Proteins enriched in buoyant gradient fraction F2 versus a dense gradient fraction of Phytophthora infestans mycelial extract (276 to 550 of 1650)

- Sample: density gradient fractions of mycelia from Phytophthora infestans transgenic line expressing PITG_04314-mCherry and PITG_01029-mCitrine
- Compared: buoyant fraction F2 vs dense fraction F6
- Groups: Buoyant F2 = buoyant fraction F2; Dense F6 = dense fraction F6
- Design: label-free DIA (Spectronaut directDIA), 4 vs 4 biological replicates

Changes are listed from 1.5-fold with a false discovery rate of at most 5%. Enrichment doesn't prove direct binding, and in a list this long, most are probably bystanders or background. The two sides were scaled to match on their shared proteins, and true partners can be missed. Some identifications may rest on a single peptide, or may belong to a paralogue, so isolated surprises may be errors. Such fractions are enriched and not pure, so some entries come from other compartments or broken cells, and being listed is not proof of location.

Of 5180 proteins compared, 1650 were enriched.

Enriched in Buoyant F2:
- PITG_13488 (serine protease family S08A, putative): 24×, 4/4 agree, q=0.001
- PITG_06538 (ATP-binding Cassette (ABC) Superfamily): 24×, 4/4 agree, q=0.0002
- PITG_08002 (glucosylceramidase, putative): 24×, 4/4 agree, q=2e-05
- PITG_04895 (conserved hypothetical protein): 24×, 4/4 agree, q=0.0003
- PITG_00746 (conserved hypothetical protein): 24×, 4/4 agree, q=0.0006
- PITG_10783 (CorA Metal Ion Transporter (MIT) Family): 24×, 4/4 agree, q=0.002
- PITG_09964 (cellulose synthase 2): 23×, 4/4 agree, q=1e-05
- PITG_11011 (conserved hypothetical protein): 23×, 4/4 agree, q=0.0003
- PITG_20866 (beta-glucan synthesis-associated protein): 23×, 4/4 agree, q=0.0002
- PITG_15807 (conserved hypothetical protein): 23×, 4/4 agree, q=0.0001
- PITG_05151 (Amino Acid/Auxin Permease (AAAP) Family): 23×, 4/4 agree, q=0.0002
- PITG_05537 (copper-transporting ATPase, putative): 23×, 4/4 agree, q=6e-05
- PITG_10886 (conserved hypothetical protein): 23×, 4/4 agree, q=0.001
- PITG_02697 (ATP-binding Cassette (ABC) Superfamily): 23×, 4/4 agree, q=4e-05
- PITG_09767 (conserved hypothetical protein): 23×, 4/4 agree, q=0.03
- PITG_00693 (plasma membrane H+-ATPase, putative): 23×, 4/4 agree, q=1e-05
- PITG_03845 (conserved hypothetical protein): 23×, 4/4 agree, q=0.005
- PITG_03936 (ras protein let-60): 23×, 4/4 agree, q=2e-05
- PITG_06205 (ATP-binding Cassette (ABC) Superfamily): 23×, 4/4 agree, q=3e-05
- PITG_07297 (conserved hypothetical protein): 23×, 4/4 agree, q=0.0003
- PITG_13971 (conserved hypothetical protein): 23×, 4/4 agree, q=0.001
- PITG_14362 (vacuolar proton translocating ATPase A subunit, putative): 23×, 4/4 agree, q=3e-05
- PITG_04874 (carbohydrate esterase, putative): 23×, 3/3 agree, q=0.002
- PITG_09290 (conserved hypothetical protein): 23×, 4/4 agree, q=6e-05
- PITG_09553 (conserved hypothetical protein): 22×, 4/4 agree, q=0.003
- PITG_13927 (conserved hypothetical protein): 22×, 4/4 agree, q=0.0006
- PITG_00506 (syntaxin 7-like protein): 22×, 4/4 agree, q=0.001
- PITG_11862 (conserved hypothetical protein): 22×, 4/4 agree, q=0.0006
- PITG_04677 (protein kinase): 22×, 4/4 agree, q=0.001
- PITG_18776 (cytochrome c1, mitochondrial precursor): 21×, 4/4 agree, q=8e-05
- PITG_12347 (conserved hypothetical protein): 21×, 4/4 agree, q=0.0002
- PITG_19772 (hypothetical protein): 21×, 4/4 agree, q=0.006
- PITG_21187 (myoferlin-like protein): 21×, 4/4 agree, q=2e-05
- PITG_07530 (conserved hypothetical protein): 21×, 4/4 agree, q=4e-05
- PITG_16666 (conserved hypothetical protein): 21×, 4/4 agree, q=0.002
- PITG_07967 (protein kinase, putative): 21×, 4/4 agree, q=2e-05
- PITG_21602 (pro-apoptotic serine protease nma111-like protein): 21×, 4/4 agree, q=2e-05
- PITG_09449 (SCO1 family protein): 21×, 4/4 agree, q=6e-05
- PITG_04090 (avrblb2 family secreted RxLR effector peptide protein, putative): 21×, 4/4 agree, q=0.005
- PITG_13718 (conserved hypothetical protein): 21×, 4/4 agree, q=0.01
- PITG_08734 (Chloride Channel (ClC) Family): 21×, 4/4 agree, q=2e-05
- PITG_04450 (Zinc (Zn2)-Iron (Fe2) Permease (ZIP) Family): 21×, 4/4 agree, q=0.005
- PITG_05103 (conserved hypothetical protein): 21×, 4/4 agree, q=0.006
- PITG_09547 (conserved hypothetical protein): 20×, 4/4 agree, q=4e-05
- PITG_03038 (Major Facilitator Superfamily (MFS)): 20×, 4/4 agree, q=0.002
- PITG_05815 (ATP-binding Cassette (ABC) Superfamily): 20×, 4/4 agree, q=0.0006
- PITG_02213 (serine protease family S10, putative): 20×, 4/4 agree, q=0.001
- PITG_10317 (endothelin-converting enzyme, metalloprotease family M13, putative): 20×, 4/4 agree, q=0.0003
- PITG_18171 (mitochondrial 2-oxoglutarate/malate carrier protein, putative): 20×, 4/4 agree, q=0.0004
- PITG_15639 (hypothetical protein): 20×, 4/4 agree, q=0.0002
- PITG_03575 (anoctamin-like protein): 20×, 4/4 agree, q=0.0002
- PITG_20346 (hypothetical protein): 20×, 4/4 agree, q=0.008
- PITG_20193 (Rab5 family GTPase, putative): 20×, 4/4 agree, q=0.0008
- PITG_07039 (N(4)-(Beta-N-acetylglucosaminyl)-L-asparaginase, putative): 20×, 4/4 agree, q=0.0004
- PITG_06716 (tafazzin-like protein): 20×, 4/4 agree, q=0.002
- PITG_14935 (Mitochondrial Carrier (MC) Family): 20×, 4/4 agree, q=4e-05
- PITG_15525 (Rab21/Rab5 family GTPase, putative): 20×, 4/4 agree, q=1e-05
- PITG_02787 (conserved hypothetical protein): 20×, 4/4 agree, q=2e-05
- PITG_03335 (callose synthase, putative): 20×, 4/4 agree, q=2e-05
- PITG_07155 (conserved hypothetical protein): 20×, 4/4 agree, q=0.0008
- PITG_01721 (Drug/Metabolite Transporter (DMT) Superfamily): 20×, 4/4 agree, q=8e-05
- PITG_14067 (zinc (Zn2)-Iron (Fe2) Permease (ZIP) family): 20×, 4/4 agree, q=0.008
- PITG_06889 (peptidase, putative): 19×, 4/4 agree, q=1e-05
- PITG_11071 (conserved hypothetical protein): 19×, 4/4 agree, q=3e-05
- PITG_08747 (Mitochondrial Carrier (MC) Family): 19×, 4/4 agree, q=0.0002
- PITG_13344 (Cytochrome Oxidase Biogenesis (Oxa1) Family): 19×, 4/4 agree, q=0.004
- PITG_16808 (ATP-binding Cassette (ABC) Superfamily): 19×, 4/4 agree, q=7e-05
- PITG_07896 (sulfatase-like protein): 19×, 4/4 agree, q=0.0006
- PITG_08613 (cell 5A endo-1,4-betaglucanase, putative): 19×, 4/4 agree, q=7e-05
- PITG_17095 (tricarboxylate transporter, putative): 19×, 4/4 agree, q=0.001
- PITG_06662 (conserved hypothetical protein): 19×, 4/4 agree, q=0.0001
- PITG_07008 (conserved hypothetical protein): 19×, 4/4 agree, q=0.002
- PITG_19768 (conserved hypothetical protein): 18×, 4/4 agree, q=0.0002
- PITG_07164 (serine protease family S10, putative): 18×, 4/4 agree, q=0.0004
- PITG_06453 (conserved hypothetical protein): 18×, 4/4 agree, q=0.0008
- PITG_03417 (Mitochondrial Carrier (MC) Family): 18×, 4/4 agree, q=0.0003
- PITG_17041 (cardiolipin synthetase, putative): 18×, 4/4 agree, q=0.0005
- PITG_00702 (conserved hypothetical protein): 18×, 4/4 agree, q=0.0001
- PITG_06917 (Phosphatidylinositol-3-phosphate5- kinase (Fab-like): 18×, 4/4 agree, q=0.0008
- PITG_00442 (cytochrome c/c1 heme lyase, putative): 18×, 4/4 agree, q=5e-05
- PITG_12852 (conserved hypothetical protein): 18×, 4/4 agree, q=0.0007
- PITG_06703 (conserved hypothetical protein): 18×, 4/4 agree, q=0.0002
- PITG_13939 (conserved hypothetical protein): 18×, 4/4 agree, q=0.0003
- PITG_16061 (sodium/potassium-transporting ATPase subunit alpha, putative): 18×, 4/4 agree, q=0.0002
- PITG_08780 (Sulfate Permease (SulP) Family): 18×, 4/4 agree, q=0.01
- PITG_12156 (Annexin (Annexin) Family): 18×, 4/4 agree, q=7e-05
- PITG_17254 (conserved hypothetical protein): 18×, 3/3 agree, q=0.0009
- PITG_10152 (calcium-binding atopy-related autoantigen-like protein): 18×, 4/4 agree, q=0.0002
- PITG_06408 (conserved hypothetical protein): 18×, 4/4 agree, q=0.001
- PITG_14919 (transmembrane protein, putative): 18×, 4/4 agree, q=0.0001
- PITG_08687 (Mitochondrial Carrier (MC) Family): 17×, 4/4 agree, q=0.003
- PITG_18055 (mitochondrial inner membrane protease ATP23): 17×, 4/4 agree, q=3e-05
- PITG_12318 (ATP-binding Cassette (ABC) Superfamily): 17×, 4/4 agree, q=4e-05
- PITG_11421 (conserved hypothetical protein): 17×, 4/4 agree, q=0.0004
- PITG_10913 (conserved hypothetical protein): 17×, 4/4 agree, q=0.002
- PITG_02824 (Sulfate Permease (SulP) Family): 17×, 4/4 agree, q=9e-05
- PITG_19127 (conserved hypothetical protein): 17×, 4/4 agree, q=0.01
- PITG_07072 (short chain dehydrogenase, putative): 17×, 4/4 agree, q=0.003
- PITG_18004 (conserved hypothetical protein): 17×, 4/4 agree, q=0.001
- PITG_05426 (Major Facilitator Superfamily (MFS)): 17×, 4/4 agree, q=7e-05
- PITG_12526 (conserved hypothetical protein): 17×, 4/4 agree, q=0.0002
- PITG_17005 (conserved hypothetical protein): 17×, 4/4 agree, q=0.0001
- PITG_16464 (Sulfate Permease (SulP) Family): 17×, 4/4 agree, q=0.001
- PITG_11890 (putative GPI-anchored serine-threonine rich hypothetical protein): 17×, 3/3 agree, q=0.002
- PITG_07891 (conserved hypothetical protein): 17×, 4/4 agree, q=0.002
- PITG_03095 (carbohydrate-binding protein, putative): 17×, 4/4 agree, q=0.0001
- PITG_01353 (UDP-N-acetylglucosamine transferase subunit, putative): 17×, 4/4 agree, q=0.003
- PITG_08980 (conserved hypothetical protein): 17×, 4/4 agree, q=0.0004
- PITG_08435 (glycoside hydrolase, putative): 16×, 4/4 agree, q=0.004
- PITG_01926 (conserved hypothetical protein): 16×, 4/4 agree, q=0.002
- PITG_14835 (conserved hypothetical protein): 16×, 4/4 agree, q=0.0002
- PITG_20251 (Sulfate Permease (SulP) Family): 16×, 4/4 agree, q=0.0007
- PITG_17326 (conserved hypothetical protein): 16×, 4/4 agree, q=0.006
- PITG_13392 (conserved hypothetical protein): 16×, 4/4 agree, q=0.0002
- PITG_02662 (ubiquitin family protein, putative): 16×, 4/4 agree, q=0.002
- PITG_14818 (guanylate-binding protein, putative): 16×, 4/4 agree, q=3e-05
- PITG_18473 (3-phosphoinositide-dependent protein kinase, putative): 16×, 4/4 agree, q=4e-05
- PITG_17097 (conserved hypothetical protein): 16×, 4/4 agree, q=0.0009
- PITG_06323 (endomembrane protein 70-like protein, putative): 16×, 4/4 agree, q=0.004
- PITG_08578 (Mitochondrial Carrier (MC) Family): 16×, 4/4 agree, q=0.0001
- PITG_19864 (conserved hypothetical protein): 16×, 4/4 agree, q=0.0006
- PITG_12309 (conserved hypothetical protein): 16×, 4/4 agree, q=0.0001
- PITG_21827 (Rab11 family GTPase, putative): 16×, 4/4 agree, q=0.0002
- PITG_02923 (conserved hypothetical protein): 16×, 4/4 agree, q=0.0002
- PITG_01457 (conserved hypothetical protein): 16×, 4/4 agree, q=0.0003
- PITG_12533 (hypothetical protein): 16×, 4/4 agree, q=0.03
- PITG_14924 (conserved hypothetical protein): 16×, 4/4 agree, q=0.0005
- PITG_10765 (beta-glucan synthesis-associated protein, putative): 16×, 4/4 agree, q=0.0001
- PITG_06910 (Mitochondrial Carrier (MC) Family): 16×, 4/4 agree, q=0.001
- PITG_05429 (conserved hypothetical protein): 16×, 4/4 agree, q=0.0002
- PITG_12049 (conserved hypothetical protein): 16×, 4/4 agree, q=9e-05
- PITG_16211 (conserved hypothetical protein): 16×, 4/4 agree, q=4e-05
- PITG_13666 (conserved hypothetical protein): 16×, 4/4 agree, q=6e-05
- PITG_10939 (conserved hypothetical protein): 16×, 4/4 agree, q=0.0003
- PITG_08744 (long-chain-fatty-acid-CoA ligase): 16×, 4/4 agree, q=1e-05
- PITG_01588 (conserved hypothetical protein): 15×, 4/4 agree, q=0.0001
- PITG_12478 (conserved hypothetical protein): 15×, 4/4 agree, q=0.0002
- PITG_09798 (glucan 1,3-beta-glucosidase, putative): 15×, 4/4 agree, q=1e-05
- PITG_17594 (conserved hypothetical protein): 15×, 4/4 agree, q=0.0001
- PITG_10318 (palmitoyltransferase, putative): 15×, 4/4 agree, q=0.002
- PITG_12563 (Mitochondrial Carrier (MC) Family): 15×, 4/4 agree, q=0.001
- PITG_05840 (cytochrome b-c1 complex subunit Rieske, putative): 15×, 4/4 agree, q=4e-05
- PITG_05615 (pyrophosphate-energized vacuolar membrane proton pump, putative): 15×, 4/4 agree, q=3e-05
- PITG_12684: 15×, 4/4 agree, q=0.003
- PITG_05198 (conserved hypothetical protein): 15×, 4/4 agree, q=0.003
- PITG_16670 (conserved hypothetical protein): 15×, 4/4 agree, q=7e-05
- PITG_03160 (ubiquitin family protein, putative): 15×, 4/4 agree, q=0.002
- PITG_11726 (ras family GTPase, putative): 15×, 4/4 agree, q=3e-05
- PITG_02122 (glucosamine-fructose-6-phosphate aminotransferase): 15×, 4/4 agree, q=2e-05
- PITG_20792 (soluble calcium-activated nucleotidase, putative): 15×, 4/4 agree, q=0.0002
- PITG_05839 (conserved hypothetical protein): 15×, 4/4 agree, q=0.0008
- PITG_01809 (conserved hypothetical protein): 15×, 4/4 agree, q=0.001
- PITG_15052 (conserved hypothetical protein): 15×, 4/4 agree, q=0.0002
- PITG_16318 (transmembrane protein, putative): 15×, 4/4 agree, q=0.003
- PITG_01087 (cell division protease ftsH): 15×, 4/4 agree, q=7e-05
- PITG_12427 (conserved hypothetical protein): 15×, 4/4 agree, q=0.0001
- PITG_06385 (conserved hypothetical protein): 15×, 4/4 agree, q=0.0002
- PITG_05496 (augmenter of liver regeneration): 15×, 4/4 agree, q=0.0001
- PITG_12887 (conserved hypothetical protein): 15×, 4/4 agree, q=0.0006
- PITG_14285 (vesicle-associated membrane protein, putative): 15×, 4/4 agree, q=0.003
- PITG_01227 (conserved hypothetical protein): 15×, 4/4 agree, q=0.0002
- PITG_09251 (conserved hypothetical protein): 15×, 2/2 agree, q=0.02
- PITG_05759 (conserved hypothetical protein): 15×, 4/4 agree, q=0.0004
- PITG_17965 (conserved hypothetical protein): 15×, 4/4 agree, q=0.0005
- PITG_15923 (conserved hypothetical protein): 14×, 4/4 agree, q=0.009
- PITG_09832 (adhesin protein, putative): 14×, 4/4 agree, q=0.004
- PITG_07965 (conserved hypothetical protein): 14×, 4/4 agree, q=0.003
- PITG_06647 (conserved hypothetical protein): 14×, 4/4 agree, q=3e-05
- PITG_11735 (conserved hypothetical protein): 14×, 4/4 agree, q=0.0007
- PITG_01395 (glycoside hydrolase, putative): 14×, 4/4 agree, q=0.0003
- PITG_22922 (secreted RxLR effector peptide protein, putative): 14×, 4/4 agree, q=0.002
- PITG_18974 (conserved hypothetical protein): 14×, 4/4 agree, q=0.0002
- PITG_01963 (conserved hypothetical protein): 14×, 4/4 agree, q=0.006
- PITG_07292 (hcp beta-lactamase-like protein): 14×, 4/4 agree, q=0.002
- PITG_03431 (conserved hypothetical protein): 14×, 3/3 agree, q=0.002
- PITG_18314 (mitochondrial 2-oxoglutarate/malate carrier protein, putative): 14×, 4/4 agree, q=2e-05
- PITG_04691 (pyridine nucleotide-disulphide oxidoreductase, putative): 14×, 4/4 agree, q=8e-05
- PITG_00265 (Mitochondrial Carrier (MC) Family): 14×, 4/4 agree, q=0.0007
- PITG_09370 (conserved hypothetical protein): 14×, 4/4 agree, q=0.003
- PITG_16353 (conserved hypothetical protein): 14×, 4/4 agree, q=0.0002
- PITG_00588 (cathepsin, cysteine protease family C01A, putative): 14×, 4/4 agree, q=0.0004
- PITG_14173 (endo-1,3(4)-beta-glucanase, putative): 14×, 4/4 agree, q=3e-05
- PITG_13235 (putative P-type ATPase): 14×, 4/4 agree, q=0.0003
- PITG_20675 (conserved hypothetical protein): 14×, 4/4 agree, q=0.0007
- PITG_03033 (conserved hypothetical protein): 14×, 4/4 agree, q=3e-05
- PITG_09216 (secreted RxLR effector peptide protein, putative): 14×, 4/4 agree, q=0.0005
- PITG_11689 (putative GPI-anchored serine-rich hypothetical protein): 14×, 4/4 agree, q=5e-05
- PITG_00074 (conserved hypothetical protein): 14×, 4/4 agree, q=0.0001
- PITG_11433 (conserved hypothetical protein): 14×, 4/4 agree, q=0.001
- PITG_07384 (isoamyl acetate-hydrolyzing esterase 1): 14×, 4/4 agree, q=0.002
- PITG_09669 (protein kinase): 14×, 4/4 agree, q=0.0004
- PITG_01913 (dihydroorotate dehydrogenase, mitochondrial precursor): 14×, 4/4 agree, q=0.0002
- PITG_17325 (lipase, putative): 14×, 4/4 agree, q=0.005
- PITG_01290 (peptidyl-prolyl cis-trans isomerase C): 14×, 4/4 agree, q=0.002
- PITG_07088 (Major Facilitator Superfamily (MFS)): 14×, 4/4 agree, q=0.01
- PITG_07284 (SEC14 cytosolic factor, putative): 14×, 4/4 agree, q=0.0007
- PITG_12308 (conserved hypothetical protein): 14×, 4/4 agree, q=0.003
- PITG_19469 (conserved hypothetical protein): 14×, 4/4 agree, q=0.006
- PITG_15687 (conserved hypothetical protein): 14×, 4/4 agree, q=0.007
- PITG_00037 (conserved hypothetical protein): 13×, 4/4 agree, q=0.0004
- PITG_15660 (mitochondrial carnitine/acylcarnitine carrier protein, putative): 13×, 4/4 agree, q=0.0003
- PITG_15568 (conserved hypothetical protein): 13×, 4/4 agree, q=8e-05
- PITG_11723 (vacuolar protein sorting-associated protein, putative): 13×, 4/4 agree, q=6e-05
- PITG_09436 (conserved hypothetical protein): 13×, 4/4 agree, q=0.0002
- PITG_13074 (cysteine protease family C01A, putative): 13×, 4/4 agree, q=0.002
- PITG_13634 (conserved hypothetical protein): 13×, 4/4 agree, q=0.001
- PITG_05465 (L-gulonolactone oxidase, putative): 13×, 4/4 agree, q=0.004
- PITG_13042 (conserved hypothetical protein): 13×, 4/4 agree, q=0.0004
- PITG_14783 (secreted RxLR effector peptide protein, putative): 13×, 4/4 agree, q=0.002
- PITG_08009 (conserved hypothetical protein): 13×, 4/4 agree, q=0.003
- PITG_09441 (Mitochondrial Protein Translocase (MPT) Family): 13×, 4/4 agree, q=0.002
- PITG_03275 (spastin and Fidgetin-like protein): 13×, 4/4 agree, q=0.0003
- PITG_15409 (conserved hypothetical protein): 13×, 4/4 agree, q=0.0006
- PITG_15278 (secreted RxLR effector peptide protein, putative): 13×, 4/4 agree, q=0.0002
- PITG_11291 (conserved hypothetical protein): 13×, 4/4 agree, q=0.0008
- PITG_13391 (trans-acting enoyl reductase, putative): 13×, 4/4 agree, q=0.006
- PITG_14131 (conserved hypothetical protein): 13×, 4/4 agree, q=0.0002
- PITG_16705 (secreted RxLR effector peptide protein, putative): 13×, 4/4 agree, q=0.0002
- PITG_16661 (phosphate carrier protein, putative): 13×, 4/4 agree, q=6e-05
- PITG_12854 (Mitochondrial Carrier (MC) Family): 13×, 4/4 agree, q=0.02
- PITG_07914 (synaptobrevin-like protein): 13×, 4/4 agree, q=0.0003
- PITG_06867 (conserved hypothetical protein): 13×, 4/4 agree, q=0.03
- PITG_06673 (Major Facilitator Superfamily (MFS)): 13×, 4/4 agree, q=0.0004
- PITG_03376 (endomembrane protein 70-like protein, putative): 13×, 4/4 agree, q=0.0002
- PITG_08611 (cell 5A endo-1,4-betaglucanase, putative): 13×, 4/4 agree, q=0.004
- PITG_09724 (conserved hypothetical protein): 13×, 4/4 agree, q=0.001
- PITG_12228 (NADH-cytochrome b5 reductase, putative): 13×, 4/4 agree, q=5e-05
- PITG_01366 (conserved hypothetical protein): 13×, 4/4 agree, q=0.003
- PITG_09567 (conserved hypothetical protein): 13×, 4/4 agree, q=0.002
- PITG_19750 (conserved hypothetical protein): 13×, 4/4 agree, q=0.0009
- PITG_08196 (conserved hypothetical protein): 12×, 4/4 agree, q=5e-05
- PITG_03303 (conserved hypothetical protein): 12×, 4/4 agree, q=0.0002
- PITG_05505 (conserved hypothetical protein): 12×, 4/4 agree, q=0.0001
- PITG_17747 (H - or Na -translocating F-type, V-type and A-type ATPase (F-ATPase) Superfamily): 12×, 4/4 agree, q=1e-05
- PITG_06984 (stromal cell-derived factor 2 precursor): 12×, 4/4 agree, q=0.02
- PITG_03260 (conserved hypothetical protein): 12×, 3/3 agree, q=0.007
- PITG_01622 (myosin-like protein): 12×, 4/4 agree, q=0.03
- PITG_18328 (conserved hypothetical protein): 12×, 4/4 agree, q=0.001
- PITG_12520 (conserved hypothetical protein): 12×, 4/4 agree, q=0.002
- PITG_14108 (conserved hypothetical protein): 12×, 4/4 agree, q=0.003
- PITG_13588 (conserved hypothetical protein): 12×, 4/4 agree, q=0.0006
- PITG_19461 (conserved hypothetical protein): 12×, 4/4 agree, q=0.002
- PITG_16127 (conserved hypothetical protein): 12×, 4/4 agree, q=0.002
- PITG_04269 (RXLR effector family protein, putative): 12×, 4/4 agree, q=0.004
- PITG_18167 (conserved hypothetical protein): 12×, 4/4 agree, q=0.008
- PITG_09597 (conserved hypothetical protein): 12×, 4/4 agree, q=0.02
- PITG_13847 (secreted RxLR effector peptide protein, putative): 12×, 4/4 agree, q=0.006
- PITG_00681 (Rab1 family GTPase, putative): 12×, 4/4 agree, q=8e-05
- PITG_00724 (conserved hypothetical protein): 12×, 4/4 agree, q=0.002
- PITG_09890 (alternative oxidase, mitochondrial precursor): 12×, 4/4 agree, q=0.01
- PITG_03295 (copper-transporting ATPase, putative): 12×, 4/4 agree, q=0.0001
- PITG_15565 (conserved hypothetical protein): 12×, 4/4 agree, q=0.005
- PITG_08049 (Equilibrative Nucleoside Transporter (ENT) Family): 12×, 4/4 agree, q=6e-05
- PITG_05622 (conserved hypothetical protein): 12×, 4/4 agree, q=0.002
- PITG_19514 (conserved hypothetical protein): 12×, 4/4 agree, q=0.002
- PITG_11705 (conserved hypothetical protein): 12×, 4/4 agree, q=0.004
- PITG_00665 (conserved hypothetical protein): 12×, 4/4 agree, q=0.001
- PITG_01239 (conserved hypothetical protein): 12×, 4/4 agree, q=0.0002
- PITG_13625 (conserved hypothetical protein): 12×, 4/4 agree, q=0.0009
- PITG_09472 (conserved hypothetical protein): 12×, 4/4 agree, q=0.0008
- PITG_19123 (conserved hypothetical protein): 12×, 4/4 agree, q=0.003
- PITG_18233 (conserved hypothetical protein): 12×, 4/4 agree, q=0.004
- PITG_10053 (conserved hypothetical protein): 12×, 4/4 agree, q=0.0008
- PITG_15398 (conserved hypothetical protein): 12×, 4/4 agree, q=0.001
- PITG_12241 (conserved hypothetical protein): 12×, 4/4 agree, q=0.001
- PITG_01946 (ras family GTPase, putative): 12×, 4/4 agree, q=0.0003
- PITG_01648 (conserved hypothetical protein): 12×, 4/4 agree, q=0.002
- PITG_19063 (hypothetical protein): 12×, 4/4 agree, q=0.004
- PITG_03392 (Rab1 family GTPase (PiYpt1)): 12×, 4/4 agree, q=0.0002
- PITG_09194 (aquaporin, putative): 12×, 3/3 agree, q=0.004
- PITG_20344 (conserved hypothetical protein): 12×, 4/4 agree, q=4e-05
- PITG_09954 (patatin-like phospholipase, putative): 11×, 4/4 agree, q=0.01
- PITG_17249 (Chloride Channel (ClC) Family): 11×, 4/4 agree, q=0.0009
- PITG_18713 (Rab6 family GTPase, putative): 11×, 4/4 agree, q=0.0008
- PITG_01244 (conserved hypothetical protein): 11×, 4/4 agree, q=0.0006